## ZMO0485 (Acyl-CoA dehydrogenase domain protein) in Zymomonas mobilis

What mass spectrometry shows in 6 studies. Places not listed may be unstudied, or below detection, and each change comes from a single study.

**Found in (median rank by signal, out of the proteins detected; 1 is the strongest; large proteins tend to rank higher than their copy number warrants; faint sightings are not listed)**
- cultured cells: rank 200 of 1500 (6 studies, 150 to 320)

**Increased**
- cellobiose-adapted growth vs glucose growth [cell pellets of Zymomonas mobilis ZM4 expressing Caulobacter crescentus glycosyl hydrolase GH3]: 2.2× (n=3)
- cellobiose-adapted growth vs glucose growth [extracellular fraction (culture supernatant) of Zymomonas mobilis ZM4 expressing Caulobacter crescentus glycosyl hydrolase GH3]: 3× (n=3)
- sucrose-adapted growth vs glucose growth [extracellular fraction (culture supernatant) of Zymomonas mobilis ZM4 expressing Caulobacter crescentus glycosyl hydrolase GH3]: 1.9× (n=3)
- 100% hydrolysate vs minimal medium [Zymomonas mobilis ZM4 cultures grown anaerobically]: 1.6× (n=3)
- 0.8 M ethanol vs untreated minimal medium [Zymomonas mobilis ZM4 cultures grown anaerobically]: 1.5× (n=3)
- 0.1 M isobutanol vs untreated minimal medium [Zymomonas mobilis ZM4 cultures grown anaerobically]: 1.6× (n=4)
- 0.15 M isobutanol vs untreated minimal medium [Zymomonas mobilis ZM4 cultures grown anaerobically]: 2.6× (n=4)